TGGT1_224850 – Polyadenylate-binding protein in Toxoplasma gondii [S7UWI4]

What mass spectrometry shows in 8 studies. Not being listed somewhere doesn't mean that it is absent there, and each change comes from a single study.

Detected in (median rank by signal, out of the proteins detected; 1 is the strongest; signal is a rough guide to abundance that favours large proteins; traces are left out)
• tachyzoites  no. 140 of 4400 (3 studies, 96 to 170)
• cultured cells  no. 180 of 2600 (1 study)

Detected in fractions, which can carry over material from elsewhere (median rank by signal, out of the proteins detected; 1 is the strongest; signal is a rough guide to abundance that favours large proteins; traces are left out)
• tachyzoites, cytoskeleton  no. 170 of 980 (1 study)

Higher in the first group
• Toxoplasma gondii infection vs uninfected [cultured human cells]: quantified only in infected (n=6)

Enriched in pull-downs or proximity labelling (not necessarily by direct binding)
• SDHB-HA pull-down vs QCR2-HA pull-down [anti-HA immunoprecipitations from Toxoplasma gondii tachyzoites]: 4.1-fold (n=4)
• TgTEP-TurboID vs wild type, 30 min biotin [streptavidin pull-downs of biotinylated proteins from Toxoplasma gondii RH tachyzoites]: quantified only in TgTEP-TurboID 30 min (n=3)